Title: hcxA – Hydroxycarboxylate dehydrogenase A in Escherichia coli

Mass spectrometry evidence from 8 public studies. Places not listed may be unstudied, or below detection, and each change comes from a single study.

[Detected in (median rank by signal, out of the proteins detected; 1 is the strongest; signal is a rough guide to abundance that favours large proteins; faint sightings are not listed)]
• biofilm [no. 1800 of 2500 (1 study)]

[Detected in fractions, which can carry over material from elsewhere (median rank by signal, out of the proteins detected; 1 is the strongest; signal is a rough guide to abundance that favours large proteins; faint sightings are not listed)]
• cultured cells, soluble fraction [no. 360 of 2100 (1 study)]
• cultured cells, insoluble fraction [no. 590 of 2200 (1 study)]

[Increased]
• norvaline added vs no addition, editing-deficient IleRS with clpB deletion, in Escherichia coli K-12 cells: 2.9-fold (n=4)
• norvaline added vs no addition, editing-deficient IleRS, in Escherichia coli K-12 cells: 2.9-fold (n=4)
• aerobic vs anaerobic growth, wild type, in uropathogenic Escherichia coli CFT073 cells grown in MOPS glucose minimal medium: 1.6-fold (n=3)
• fur ryhB double deletion vs wild type, aerobic growth, in Escherichia coli K-12 MG1655 cells grown in MOPS glucose minimal medium: 1.6-fold (n=3)
• early stationary phase vs exponential phase, in Escherichia coli K-12 DH5α cells grown in M9LB medium: 2.9-fold (n=3)
• hfq deletion vs wild type, in Escherichia coli K-12 MG1655 cells grown in Gutnick minimal medium and nitrogen-starved for 24 h: 4.5-fold (n=3)
• argR deletion vs wild type, both in glucose, in Escherichia coli BW25113 cells grown in M9 minimal medium: 1.7-fold (n=3)
• argR deletion vs wild type, both in glucose plus L-arginine, in Escherichia coli BW25113 cells grown in M9 minimal medium: 1.8-fold (n=3)
• Resc4 expression vs natural metC expression, in soluble fraction of E. coli delta metC cells grown in minimal medium to stationary phase: 5.1-fold (n=3)

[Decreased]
• editing-deficient IleRS vs wild-type IleRS, both with clpB deletion and norvaline added, in Escherichia coli K-12 cells: 1.6-fold (n=4)
• fur deletion vs wild type, anaerobic growth, in uropathogenic Escherichia coli CFT073 cells grown in MOPS glucose minimal medium: 1.6-fold (n=3)
• glucose plus casamino acids vs glucose only, wild type, in Escherichia coli BW25113 cells grown in M9 minimal medium: quantified only in WT glucose (n=3)
• glucose plus casamino acids vs glucose only, argR deletion, in Escherichia coli BW25113 cells grown in M9 minimal medium: quantified only in argR glucose (n=3)
• tolC ybjP double deletion vs wild type, exponential phase, in Escherichia coli BW25113 cells grown in Mueller Hinton broth, exponential phase: quantified only in WT exponential (n=3)